Streptomyces coelicolor Protein translocase subunit SecF (secF) [Q53956]

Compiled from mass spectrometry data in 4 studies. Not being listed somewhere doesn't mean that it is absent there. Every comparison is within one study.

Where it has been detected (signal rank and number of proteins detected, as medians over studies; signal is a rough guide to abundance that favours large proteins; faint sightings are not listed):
- cultured cells — #790 of 1900 (4 studies, 330 to 1100)

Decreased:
- mycelium of Streptomyces coelicolor M145 from batch fermentations | 41 h vs 29 h after inoculation (after vs before phosphate depletion) | 2.7× (n=3)
- Streptomyces coelicolor colonies grown on SFM agar | strain 2H1I vs wild type | 1.5× (n=3)